Title: Caenorhabditis elegans drh-1, Dicer Related Helicase

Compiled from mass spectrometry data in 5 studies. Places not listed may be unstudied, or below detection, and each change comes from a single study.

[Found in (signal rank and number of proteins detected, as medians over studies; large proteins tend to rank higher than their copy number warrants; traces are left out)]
• young adult  #2100 of 5400 (1 study)
• whole animal  #3300 of 5500 (2 studies, 3000 to 3500)

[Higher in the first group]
• day 6 vs day 0, wild type [insoluble protein aggregates from Caenorhabditis elegans]: 1.8x (n=3)

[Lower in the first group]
• UV-B (60 mJ/cm2, 6 h) vs mock treatment [whole L1 larvae of Caenorhabditis elegans (wild type N2)]: 1.5x (n=5)
• UV-B (60 mJ/cm2, 6 h) vs mock treatment [whole L1 larvae of Caenorhabditis elegans lin-52(n771) mutants]: 1.9x (n=5)